**Cytoplasmic FMR1-interacting protein homolog (gex-2) in Caenorhabditis elegans [O44518]**

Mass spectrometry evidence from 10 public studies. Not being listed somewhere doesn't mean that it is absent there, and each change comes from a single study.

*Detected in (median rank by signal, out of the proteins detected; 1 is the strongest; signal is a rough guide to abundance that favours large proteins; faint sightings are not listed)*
young adult; no. 2400 of 5200 (2 studies, 1500 to 3400)
whole animal; no. 2700 of 5500 (2 studies, 2600 to 2800)
L4 larva; no. 3000 of 6000 (1 study)
whole body; no. 3300 of 5800 (2 studies, 3100 to 3500)
whole organism; no. 3200 of 4800 (2 studies, 3000 to 3500)

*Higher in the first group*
added Sip1 vs no added chaperone [soluble fraction of lysate from non-synchronized hsp-17 deletion Caenorhabditis elegans heated at 37 °C]: 1.5× (n=4)
added Sip1 vs no added chaperone [insoluble fraction of lysate from non-synchronized hsp-17 deletion Caenorhabditis elegans heated at 37 °C]: 3.5× (n=4)
day 15 vs day 1 of adulthood, wild type [whole adult C. elegans worms]: 2.2× (n=4)

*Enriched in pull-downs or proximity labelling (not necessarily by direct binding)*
Sip1 pull-down vs pre-immune serum control, at 20 °C [antiserum co-immunoprecipitations from lysate of mixed-stage Caenorhabditis elegans worms]: quantified only in Sip1 20 °C (n=3)